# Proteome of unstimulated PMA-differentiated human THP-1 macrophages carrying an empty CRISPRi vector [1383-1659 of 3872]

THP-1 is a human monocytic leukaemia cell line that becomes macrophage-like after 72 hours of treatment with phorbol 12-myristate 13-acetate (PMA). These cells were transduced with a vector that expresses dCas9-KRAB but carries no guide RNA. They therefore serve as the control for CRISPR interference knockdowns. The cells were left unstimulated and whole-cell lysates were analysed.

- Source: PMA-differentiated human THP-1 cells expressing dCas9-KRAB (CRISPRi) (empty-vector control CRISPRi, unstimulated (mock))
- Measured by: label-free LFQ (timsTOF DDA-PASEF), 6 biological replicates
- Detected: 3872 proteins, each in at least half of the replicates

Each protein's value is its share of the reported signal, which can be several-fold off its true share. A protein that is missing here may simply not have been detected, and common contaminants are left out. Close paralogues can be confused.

| gene | accession | name | abundance (ppm) | seen in |
| --- | --- | --- | --- | --- |
| ATP6AP2 | O75787 | Renin receptor | 120 | 6/6 |
| PTPN12 | Q05209 | Tyrosine-protein phosphatase non-receptor type 12 | 120 | 6/6 |
| UBE2I | P63279 | SUMO-conjugating enzyme UBC9 | 120 | 6/6 |
| CDK6 | Q00534 | Cyclin-dependent kinase 6 | 120 | 6/6 |
| PDCD11 | Q14690 | Protein RRP5 homolog | 120 | 6/6 |
| GPD2 | P43304 | Glycerol-3-phosphate dehydrogenase, mitochondrial | 120 | 6/6 |
| MNDA | P41218 | Myeloid cell nuclear differentiation antigen | 120 | 6/6 |
| HMOX2 | P30519 | Heme oxygenase 2 | 120 | 6/6 |
| FIP1L1 | Q6UN15 | Pre-mRNA 3'-end-processing factor FIP1 | 120 | 6/6 |
| CCDC47 | Q96A33 | PAT complex subunit CCDC47 | 120 | 6/6 |
| ATAD3A | Q9NVI7 | ATPase family AAA domain-containing protein 3A | 120 | 6/6 |
| TIMM9 | Q9Y5J7 | Mitochondrial import inner membrane translocase subunit Tim9 | 120 | 6/6 |
| INF2 | Q27J81 | Inverted formin-2 | 120 | 6/6 |
| FCGRT | P55899 | IgG receptor FcRn large subunit p51 | 120 | 6/6 |
| CDC5L | Q99459 | Cell division cycle 5-like protein | 120 | 6/6 |
| SERPINB6 | P35237 | Serpin B6 | 120 | 6/6 |
| TMT1A | Q9H8H3 | Thiol S-methyltransferase TMT1A | 120 | 6/6 |
| NUDT2 | P50583 | Bis(5'-nucleosyl)-tetraphosphatase [asymmetrical] | 120 | 6/6 |
| NAMPT | P43490 | Nicotinamide phosphoribosyltransferase | 120 | 6/6 |
| ACAT2 | Q9BWD1 | Acetyl-CoA acetyltransferase, cytosolic | 120 | 6/6 |
| EBNA1BP2 | Q99848 | Probable rRNA-processing protein EBP2 | 120 | 6/6 |
| GLOD4 | Q9HC38 | Glyoxalase domain-containing protein 4 | 120 | 6/6 |
| CAB39 | Q9Y376 | Calcium-binding protein 39 | 120 | 6/6 |
| CAPN1 | P07384 | Calpain-1 catalytic subunit | 120 | 6/6 |
| DENR | O43583 | Density-regulated protein | 120 | 6/6 |
| DIABLO | Q9NR28 | Diablo IAP-binding mitochondrial protein | 120 | 6/6 |
| PFKL | P17858 | ATP-dependent 6-phosphofructokinase, liver type | 120 | 6/6 |
| GSTM3 | P21266 | Glutathione S-transferase Mu 3 | 120 | 6/6 |
| OAT | P04181 | Ornithine aminotransferase, mitochondrial | 120 | 6/6 |
| FAH | P16930 | Fumarylacetoacetase | 120 | 6/6 |
| GATAD2A | Q86YP4 | Transcriptional repressor p66-alpha | 120 | 6/6 |
| NDUFB10 | O96000 | NADH dehydrogenase [ubiquinone] 1 beta subcomplex subunit 10 | 120 | 6/6 |
| TAF15 | Q92804 | TATA-binding protein-associated factor 2N | 120 | 6/6 |
| TFG | Q92734 | Protein TFG | 120 | 6/6 |
| PI4KA | P42356 | Phosphatidylinositol 4-kinase alpha | 120 | 6/6 |
| BRIX1 | Q8TDN6 | Ribosome biogenesis protein BRX1 homolog | 120 | 6/6 |
| ITPR1 | Q14643 | Inositol 1,4,5-trisphosphate-gated calcium channel ITPR1 | 120 | 6/6 |
| UPF1 | Q92900 | Regulator of nonsense transcripts 1 | 120 | 6/6 |
| IFI16 | Q16666 | Gamma-interferon-inducible protein 16 | 120 | 6/6 |
| RER1 | O15258 | Protein RER1 | 120 | 6/6 |
| ALDH2 | P05091 | Aldehyde dehydrogenase, mitochondrial | 120 | 6/6 |
| IQGAP2 | Q13576 | Ras GTPase-activating-like protein IQGAP2 | 120 | 6/6 |
| SON | P18583 | Protein SON | 120 | 6/6 |
| MICOS13 | Q5XKP0 | MICOS complex subunit MIC13 | 120 | 6/6 |
| SMARCC1 | Q92922 | SWI/SNF complex subunit SMARCC1 | 120 | 6/6 |
| HAT1 | O14929 | Histone acetyltransferase type B catalytic subunit | 120 | 6/6 |
| DDX19A | Q9NUU7 | ATP-dependent RNA helicase DDX19A | 120 | 6/6 |
| CKB | P12277 | Creatine kinase B-type | 120 | 6/6 |
| NOP2 | P46087 | 28S rRNA (cytosine(4447)-C(5))-methyltransferase | 120 | 6/6 |
| SPAG9 | O60271 | C-Jun-amino-terminal kinase-interacting protein 4 | 120 | 6/6 |
| UPP1 | Q16831 | Uridine phosphorylase 1 | 120 | 6/6 |
| FNTA | P49354 | Protein farnesyltransferase/geranylgeranyltransferase type-1 subunit alpha | 120 | 6/6 |
| SEC11A | P67812 | Signal peptidase complex catalytic subunit SEC11A | 120 | 6/6 |
| UQCRQ | O14949 | Cytochrome b-c1 complex subunit 8 | 120 | 6/6 |
| TIAL1 | Q01085 | Nucleolysin TIAR | 120 | 6/6 |
| GET3 | O43681 | ATPase GET3 | 120 | 6/6 |
| STAT1 | P42224 | Signal transducer and activator of transcription 1-alpha/beta | 120 | 6/6 |
| SRRM1 | Q8IYB3 | Serine/arginine repetitive matrix protein 1 | 120 | 6/6 |
| CHERP | Q8IWX8 | Calcium homeostasis endoplasmic reticulum protein | 120 | 6/6 |
| PDCD5 | O14737 | Programmed cell death protein 5 | 120 | 6/6 |
| MICAL1 | Q8TDZ2 | [F-actin]-monooxygenase MICAL1 | 120 | 6/6 |
| HMOX1 | P09601 | Heme oxygenase 1 | 120 | 6/6 |
| CBL | P22681 | E3 ubiquitin-protein ligase CBL | 120 | 6/6 |
| SMC3 | Q9UQE7 | Structural maintenance of chromosomes protein 3 | 120 | 6/6 |
| EXOSC3 | Q9NQT5 | Exosome complex component RRP40 | 120 | 6/6 |
| Q6ZSR9 | Q6ZSR9 | Uncharacterized protein FLJ45252 | 120 | 6/6 |
| UBE2G2 | P60604 | Ubiquitin-conjugating enzyme E2 G2 | 120 | 6/6 |
| ARRB1 | P49407 | Beta-arrestin-1 | 120 | 6/6 |
| FLII | Q13045 | Protein flightless-1 homolog | 120 | 6/6 |
| BOLA2 | Q9H3K6 | BolA-like protein 2 | 120 | 6/6 |
| ABHD12 | Q8N2K0 | Lysophosphatidylserine lipase ABHD12 | 120 | 6/6 |
| XPNPEP1 | Q9NQW7 | Xaa-Pro aminopeptidase 1 | 120 | 6/6 |
| PFDN1 | O60925 | Prefoldin subunit 1 | 120 | 6/6 |
| NUP93 | Q8N1F7 | Nuclear pore complex protein Nup93 | 120 | 6/6 |
| NFYC | Q13952 | Nuclear transcription factor Y subunit gamma | 120 | 5/6 |
| WASF2 | Q9Y6W5 | Actin-binding protein WASF2 | 120 | 6/6 |
| BOP1 | Q14137 | Ribosome biogenesis protein BOP1 | 120 | 6/6 |
| NUP155 | O75694 | Nuclear pore complex protein Nup155 | 120 | 6/6 |
| PTPN2 | P17706 | Tyrosine-protein phosphatase non-receptor type 2 | 120 | 6/6 |
| SLC16A3 | O15427 | Monocarboxylate transporter 4 | 120 | 6/6 |
| RDX | P35241 | Radixin | 120 | 6/6 |
| GATC | O43716 | Glutamyl-tRNA(Gln) amidotransferase subunit C, mitochondrial | 120 | 6/6 |
| LEMD2 | Q8NC56 | LEM domain-containing protein 2 | 120 | 6/6 |
| PSMB9 | P28065 | Proteasome subunit beta type-9 | 120 | 6/6 |
| SCFD1 | Q8WVM8 | Sec1 family domain-containing protein 1 | 120 | 6/6 |
| DDRGK1 | Q96HY6 | DDRGK domain-containing protein 1 | 120 | 6/6 |
| AP3M1 | Q9Y2T2 | AP-3 complex subunit mu-1 | 120 | 6/6 |
| POFUT1 | Q9H488 | GDP-fucose protein O-fucosyltransferase 1 | 120 | 6/6 |
| PCM1 | Q15154 | Pericentriolar material 1 protein | 120 | 6/6 |
| DAB2 | P98082 | Disabled homolog 2 | 120 | 6/6 |
| CKAP4 | Q07065 | Cytoskeleton-associated protein 4 | 120 | 6/6 |
| CRKL | P46109 | Crk-like protein | 120 | 6/6 |
| AFG3L2 | Q9Y4W6 | Mitochondrial inner membrane m-AAA protease component AFG3L2 | 110 | 6/6 |
| AIP | O00170 | AH receptor-interacting protein | 110 | 6/6 |
| TXNDC17 | Q9BRA2 | Thioredoxin domain-containing protein 17 | 110 | 6/6 |
| SIRPA/SIRPB1 | P78324 | Tyrosine-protein phosphatase non-receptor type substrate 1 | 110 | 6/6 |
| UBQLN1 | Q9UMX0 | Ubiquilin-1 | 110 | 6/6 |
| NDUFA10 | O95299 | NADH dehydrogenase [ubiquinone] 1 alpha subcomplex subunit 10, mitochondrial | 110 | 6/6 |
| PPCS | Q9HAB8 | Phosphopantothenate--cysteine ligase | 110 | 6/6 |
| SDF2 | Q99470 | Stromal cell-derived factor 2 | 110 | 6/6 |
| PRKAR2A | P13861 | cAMP-dependent protein kinase type II-alpha regulatory subunit | 110 | 6/6 |
| CYBA | P13498 | Cytochrome b-245 light chain | 110 | 3/6 |
| RAB39A | Q14964 | Ras-related protein Rab-39A | 110 | 5/6 |
| LSM6 | P62312 | U6 snRNA-associated Sm-like protein LSm6 | 110 | 6/6 |
| MIX23 | Q4VC31 | Protein MIX23 | 110 | 6/6 |
| RRP12 | Q5JTH9 | RRP12-like protein | 110 | 6/6 |
| UBXN4 | Q92575 | UBX domain-containing protein 4 | 110 | 6/6 |
| TXNRD2 | Q9NNW7 | Thioredoxin reductase 2, mitochondrial | 110 | 6/6 |
| DTYMK | P23919 | Thymidylate kinase | 110 | 6/6 |
| ACSL1 | P33121 | Long-chain-fatty-acid--CoA ligase 1 | 110 | 6/6 |
| ARHGAP1 | Q07960 | Rho GTPase-activating protein 1 | 110 | 6/6 |
| NDUFA5 | Q16718 | NADH dehydrogenase [ubiquinone] 1 alpha subcomplex subunit 5 | 110 | 6/6 |
| SEMA7A | O75326 | Semaphorin-7A | 110 | 6/6 |
| GGCT | O75223 | Gamma-glutamylcyclotransferase | 110 | 6/6 |
| UFD1 | Q92890 | Ubiquitin recognition factor in ER-associated degradation protein 1 | 110 | 6/6 |
| PRKAR1A | P10644 | cAMP-dependent protein kinase type I-alpha regulatory subunit | 110 | 6/6 |
| U2SURP | O15042 | U2 snRNP-associated SURP motif-containing protein | 110 | 6/6 |
| EHD1 | Q9H4M9 | EH domain-containing protein 1 | 110 | 6/6 |
| PITRM1 | Q5JRX3 | Presequence protease, mitochondrial | 110 | 6/6 |
| DYNLRB1/DYNLRB2 | Q9NP97 | Dynein light chain roadblock-type 1 | 110 | 6/6 |
| RP2 | O75695 | Protein XRP2 | 110 | 6/6 |
| CELF1 | Q92879 | CUGBP Elav-like family member 1 | 110 | 6/6 |
| USP7 | Q93009 | Ubiquitin carboxyl-terminal hydrolase 7 | 110 | 6/6 |
| AP1M1 | Q9BXS5 | AP-1 complex subunit mu-1 | 110 | 6/6 |
| GSPT1 | P15170 | Eukaryotic peptide chain release factor GTP-binding subunit ERF3A | 110 | 6/6 |
| GNL3 | Q9BVP2 | Guanine nucleotide-binding protein-like 3 | 110 | 6/6 |
| ACADSB | P45954 | Short/branched chain specific acyl-CoA dehydrogenase, mitochondrial | 110 | 6/6 |
| CYBB | P04839 | NADPH oxidase 2 | 110 | 6/6 |
| LRPAP1 | P30533 | Alpha-2-macroglobulin receptor-associated protein | 110 | 6/6 |
| WDR77 | Q9BQA1 | Methylosome protein WDR77 | 110 | 6/6 |
| SMARCE1 | Q969G3 | SWI/SNF-related matrix-associated actin-dependent regulator of chromatin subfamily E member 1 | 110 | 6/6 |
| LUC7L2 | Q9Y383 | Putative RNA-binding protein Luc7-like 2 | 110 | 6/6 |
| SLC16A1 | P53985 | Monocarboxylate transporter 1 | 110 | 5/6 |
| BZW1 | Q7L1Q6 | eIF5-mimic protein 2 | 110 | 6/6 |
| SRP72 | O76094 | Signal recognition particle subunit SRP72 | 110 | 6/6 |
| SMARCB1 | Q12824 | SWI/SNF-related matrix-associated actin-dependent regulator of chromatin subfamily B member 1 | 110 | 6/6 |
| ATP13A1 | Q9HD20 | Endoplasmic reticulum transmembrane helix translocase | 110 | 6/6 |
| MCM2 | P49736 | DNA replication licensing factor MCM2 | 110 | 6/6 |
| DCXR | Q7Z4W1 | L-xylulose reductase | 110 | 6/6 |
| RRP1 | P56182 | Ribosomal RNA processing protein 1 homolog A | 110 | 6/6 |
| PAFAH1B2 | P68402 | Platelet-activating factor acetylhydrolase IB subunit alpha2 | 110 | 6/6 |
| LSP1 | P33241 | Lymphocyte-specific protein 1 | 110 | 6/6 |
| RRS1 | Q15050 | Ribosome biogenesis regulatory protein homolog | 110 | 6/6 |
| IGF2BP2 | Q9Y6M1 | Insulin-like growth factor 2 mRNA-binding protein 2 | 110 | 6/6 |
| MESD | Q14696 | LRP chaperone MESD | 110 | 6/6 |
| STX4 | Q12846 | Syntaxin-4 | 110 | 6/6 |
| TOMM5 | Q8N4H5 | Mitochondrial import receptor subunit TOM5 homolog | 110 | 4/6 |
| RAP1A | P62834 | Ras-related protein Rap-1A | 110 | 6/6 |
| KDM1A | O60341 | Lysine-specific histone demethylase 1A | 110 | 6/6 |
| EIF4B | P23588 | Eukaryotic translation initiation factor 4B | 110 | 6/6 |
| ASS1 | P00966 | Argininosuccinate synthase | 110 | 6/6 |
| SGTA | O43765 | Small glutamine-rich tetratricopeptide repeat-containing protein alpha | 110 | 6/6 |
| SEC31A | O94979 | Protein transport protein Sec31A | 110 | 6/6 |
| STXBP3 | O00186 | Syntaxin-binding protein 3 | 110 | 6/6 |
| GCDH | Q92947 | Glutaryl-CoA dehydrogenase, mitochondrial | 110 | 6/6 |
| ACAA1 | P09110 | 3-ketoacyl-CoA thiolase, peroxisomal | 110 | 6/6 |
| TFAM | Q00059 | Transcription factor A, mitochondrial | 110 | 6/6 |
| MAK16 | Q9BXY0 | Protein MAK16 homolog | 110 | 6/6 |
| EP400 | Q96L91 | E1A-binding protein p400 | 110 | 4/6 |
| SFXN1 | Q9H9B4 | Sideroflexin-1 | 110 | 6/6 |
| PRPF31 | Q8WWY3 | U4/U6 small nuclear ribonucleoprotein Prp31 | 110 | 6/6 |
| NENF | Q9UMX5 | Neudesin | 110 | 6/6 |
| FARSB | Q9NSD9 | Phenylalanine--tRNA ligase beta subunit | 110 | 6/6 |
| PDXK | O00764 | Pyridoxal kinase | 110 | 6/6 |
| HIGD1A | Q9Y241 | HIG1 domain family member 1A, mitochondrial | 110 | 4/6 |
| SPCS2 | Q15005 | Signal peptidase complex subunit 2 | 110 | 6/6 |
| XIAP | P98170 | E3 ubiquitin-protein ligase XIAP | 110 | 5/6 |
| SCARB1 | Q8WTV0 | Scavenger receptor class B member 1 | 110 | 5/6 |
| NDUFV1 | P49821 | NADH dehydrogenase [ubiquinone] flavoprotein 1, mitochondrial | 110 | 6/6 |
| SEC61B | P60468 | Protein transport protein Sec61 subunit beta | 110 | 5/6 |
| PDAP1 | Q13442 | 28 kDa heat- and acid-stable phosphoprotein | 110 | 6/6 |
| SUPT6H | Q7KZ85 | Transcription elongation factor SPT6 | 110 | 6/6 |
| SWAP70 | Q9UH65 | Switch-associated protein 70 | 110 | 6/6 |
| PAFAH1B1 | P43034 | Platelet-activating factor acetylhydrolase IB subunit beta | 110 | 6/6 |
| ZNG1A/ZNG1B/ZNG1E/… | Q9BRT8 | Zinc-regulated GTPase metalloprotein activator 1A | 110 | 5/6 |
| UCHL3 | P15374 | Ubiquitin carboxyl-terminal hydrolase isozyme L3 | 110 | 6/6 |
| DERL1 | Q9BUN8 | Derlin-1 | 110 | 5/6 |
| STAG2 | Q8N3U4 | Cohesin subunit SA-2 | 110 | 6/6 |
| DDX41 | Q9UJV9 | Probable ATP-dependent RNA helicase DDX41 | 110 | 6/6 |
| PLAA | Q9Y263 | Phospholipase A-2-activating protein | 110 | 6/6 |
| RAP1GDS1 | P52306 | Rap1 GTPase-GDP dissociation stimulator 1 | 110 | 6/6 |
| MRPL3 | P09001 | Large ribosomal subunit protein uL3m | 110 | 6/6 |
| SCAF4 | O95104 | SR-related and CTD-associated factor 4 | 110 | 6/6 |
| BPNT1 | O95861 | 3'(2'),5'-bisphosphate nucleotidase 1 | 110 | 6/6 |
| COPS4 | Q9BT78 | COP9 signalosome complex subunit 4 | 110 | 6/6 |
| DUT | P33316 | Deoxyuridine 5'-triphosphate nucleotidohydrolase, mitochondrial | 110 | 6/6 |
| RBBP5 | Q15291 | Retinoblastoma-binding protein 5 | 110 | 6/6 |
| ELMO2 | Q96JJ3 | Engulfment and cell motility protein 2 | 110 | 6/6 |
| PTPN7 | P35236 | Tyrosine-protein phosphatase non-receptor type 7 | 110 | 6/6 |
| SEPTIN9 | Q9UHD8 | Septin-9 | 110 | 6/6 |
| WBP2 | Q969T9 | WW domain-binding protein 2 | 110 | 6/6 |
| DHX30 | Q7L2E3 | ATP-dependent RNA helicase DHX30 | 110 | 6/6 |
| PCMT1 | P22061 | Protein-L-isoaspartate(D-aspartate) O-methyltransferase | 110 | 6/6 |
| APEH | P13798 | Acylamino-acid-releasing enzyme | 110 | 6/6 |
| HEBP1 | Q9NRV9 | Heme-binding protein 1 | 110 | 6/6 |
| MAP2K2 | P36507 | Dual specificity mitogen-activated protein kinase kinase 2 | 110 | 6/6 |
| PRPF6 | O94906 | Pre-mRNA-processing factor 6 | 110 | 6/6 |
| CAMK1 | Q14012 | Calcium/calmodulin-dependent protein kinase type 1 | 110 | 6/6 |
| CPSF1 | Q10570 | Cleavage and polyadenylation specificity factor subunit 1 | 110 | 6/6 |
| NAT10 | Q9H0A0 | RNA cytidine acetyltransferase | 110 | 6/6 |
| SRSF5 | Q13243 | Serine/arginine-rich splicing factor 5 | 110 | 5/6 |
| MRPL39 | Q9NYK5 | Large ribosomal subunit protein mL39 | 110 | 6/6 |
| SNRPB2 | P08579 | U2 small nuclear ribonucleoprotein B'' | 110 | 6/6 |
| TMEM165 | Q9HC07 | Putative divalent cation/proton antiporter TMEM165 | 110 | 6/6 |
| SRP68 | Q9UHB9 | Signal recognition particle subunit SRP68 | 110 | 6/6 |
| THOC1 | Q96FV9 | THO complex subunit 1 | 110 | 6/6 |
| VPS26A | O75436 | Vacuolar protein sorting-associated protein 26A | 110 | 6/6 |
| NUMA1 | Q14980 | Nuclear mitotic apparatus protein 1 | 110 | 6/6 |
| THOC5 | Q13769 | THO complex subunit 5 | 110 | 6/6 |
| ALOX5AP | P20292 | Arachidonate 5-lipoxygenase-activating protein | 110 | 6/6 |
| GOLGA2 | Q08379 | Golgin subfamily A member 2 | 110 | 6/6 |
| MCM5 | P33992 | DNA replication licensing factor MCM5 | 110 | 6/6 |
| LRCH4 | O75427 | Leucine-rich repeat and calponin homology domain-containing protein 4 | 110 | 6/6 |
| OGT | O15294 | UDP-N-acetylglucosamine--peptide N-acetylglucosaminyltransferase 110 kDa subunit | 110 | 6/6 |
| IST1 | P53990 | IST1 homolog | 100 | 6/6 |
| TGM2 | P21980 | Protein-glutamine gamma-glutamyltransferase 2 | 100 | 6/6 |
| ITPA | Q9BY32 | Inosine triphosphate pyrophosphatase | 100 | 6/6 |
| MRPL4 | Q9BYD3 | Large ribosomal subunit protein uL4m | 100 | 6/6 |
| MRPL1 | Q9BYD6 | Large ribosomal subunit protein uL1m | 100 | 6/6 |
| GFPT1 | Q06210 | Glutamine--fructose-6-phosphate aminotransferase [isomerizing] 1 | 100 | 6/6 |
| NT5DC2 | Q9H857 | 5'-nucleotidase domain-containing protein 2 | 100 | 6/6 |
| BLMH | Q13867 | Bleomycin hydrolase | 100 | 6/6 |
| PRMT5 | O14744 | Protein arginine N-methyltransferase 5 | 100 | 6/6 |
| UGDH | O60701 | UDP-glucose 6-dehydrogenase | 100 | 6/6 |
| SEPTIN7 | Q16181 | Septin-7 | 100 | 6/6 |
| NDUFB5 | O43674 | NADH dehydrogenase [ubiquinone] 1 beta subcomplex subunit 5, mitochondrial | 100 | 6/6 |
| PARVG | Q9HBI0 | Gamma-parvin | 100 | 6/6 |
| DIAPH1 | O60610 | Protein diaphanous homolog 1 | 100 | 6/6 |
| KPNA6 | O60684 | Importin subunit alpha-7 | 100 | 6/6 |
| TTLL12 | Q14166 | Tubulin--tyrosine ligase-like protein 12 | 100 | 6/6 |
| ARHGAP18 | Q8N392 | Rho GTPase-activating protein 18 | 100 | 6/6 |
| NDRG1 | Q92597 | Protein NDRG1 | 100 | 6/6 |
| NUMB | P49757 | Protein numb homolog | 100 | 6/6 |
| MSRA | Q9UJ68 | Mitochondrial peptide methionine sulfoxide reductase | 100 | 6/6 |
| CAPNS1 | P04632 | Calpain small subunit 1 | 100 | 6/6 |
| GLRX3 | O76003 | Glutaredoxin-3 | 100 | 6/6 |
| FLNB | O75369 | Filamin-B | 100 | 6/6 |
| DDX42 | Q86XP3 | ATP-dependent RNA helicase DDX42 | 100 | 6/6 |
| ZNF326 | Q5BKZ1 | DBIRD complex subunit ZNF326 | 100 | 6/6 |
| WDR12 | Q9GZL7 | Ribosome biogenesis protein WDR12 | 100 | 6/6 |
| TP53BP1 | Q12888 | TP53-binding protein 1 | 100 | 6/6 |
| RAP2B | P61225 | Ras-related protein Rap-2b | 100 | 6/6 |
| ATXN2L | Q8WWM7 | Ataxin-2-like protein | 100 | 6/6 |
| RECQL | P46063 | ATP-dependent DNA helicase Q1 | 100 | 6/6 |
| INPP5D | Q92835 | Phosphatidylinositol 3,4,5-trisphosphate 5-phosphatase 1 | 100 | 6/6 |
| FAHD1 | Q6P587 | Oxaloacetate tautomerase FAHD1, mitochondrial | 100 | 6/6 |
| TMED4 | Q7Z7H5 | Transmembrane emp24 domain-containing protein 4 | 100 | 6/6 |
| LRRC8C | Q8TDW0 | Volume-regulated anion channel subunit LRRC8C | 100 | 6/6 |
| PCYOX1 | Q9UHG3 | Prenylcysteine oxidase 1 | 100 | 6/6 |
| PNPT1 | Q8TCS8 | Polyribonucleotide nucleotidyltransferase 1, mitochondrial | 100 | 6/6 |
| COL6A2 | P12110 | Collagen alpha-2(VI) chain | 100 | 6/6 |
| NDUFA13 | Q9P0J0 | NADH dehydrogenase [ubiquinone] 1 alpha subcomplex subunit 13 | 100 | 6/6 |
| SH3GL1 | Q99961 | Endophilin-A2 | 100 | 6/6 |
| RAB5A | P20339 | Ras-related protein Rab-5A | 100 | 6/6 |
| AUP1 | Q9Y679 | Lipid droplet-regulating VLDL assembly factor AUP1 | 100 | 6/6 |
| VAPB | O95292 | Vesicle-associated membrane protein-associated protein B/C | 100 | 6/6 |
| BAIAP2 | Q9UQB8 | BAR/IMD domain-containing adapter protein 2 | 100 | 5/6 |
| MGAT1 | P26572 | Alpha-1,3-mannosyl-glycoprotein 2-beta-N-acetylglucosaminyltransferase | 100 | 6/6 |
| GORASP2 | Q9H8Y8 | Golgi reassembly-stacking protein 2 | 100 | 6/6 |
| COX7A2L | O14548 | Cytochrome c oxidase subunit 7A2-like, mitochondrial | 100 | 6/6 |
| ABHD10 | Q9NUJ1 | Palmitoyl-protein thioesterase ABHD10, mitochondrial | 100 | 6/6 |
| PTGES2 | Q9H7Z7 | Prostaglandin E synthase 2 | 100 | 6/6 |
| SEL1L | Q9UBV2 | Protein sel-1 homolog 1 | 100 | 6/6 |
| TOLLIP | Q9H0E2 | Toll-interacting protein | 100 | 6/6 |
| PRP4K | Q13523 | Serine/threonine-protein kinase PRP4 homolog | 100 | 6/6 |
| OSGEP | Q9NPF4 | tRNA N6-adenosine threonylcarbamoyltransferase | 99 | 6/6 |
| PDLIM5 | Q96HC4 | PDZ and LIM domain protein 5 | 99 | 6/6 |
| PES1 | O00541 | Pescadillo homolog | 99 | 6/6 |
| TOR1AIP2 | Q8NFQ8 | Torsin-1A-interacting protein 2 | 99 | 6/6 |
| FTSJ3 | Q8IY81 | pre-rRNA 2'-O-ribose RNA methyltransferase FTSJ3 | 99 | 6/6 |
| DNAJA2 | O60884 | DnaJ homolog subfamily A member 2 | 99 | 6/6 |
| LPXN | O60711 | Leupaxin | 99 | 6/6 |
| UBLCP1 | Q8WVY7 | Ubiquitin-like domain-containing CTD phosphatase 1 | 99 | 5/6 |
| TDO2 | P48775 | Tryptophan 2,3-dioxygenase | 99 | 6/6 |
| SDE2 | Q6IQ49 | Splicing regulator SDE2 | 99 | 5/6 |
| PBDC1 | Q9BVG4 | Protein PBDC1 | 99 | 6/6 |
| PCNA | P12004 | Proliferating cell nuclear antigen | 99 | 6/6 |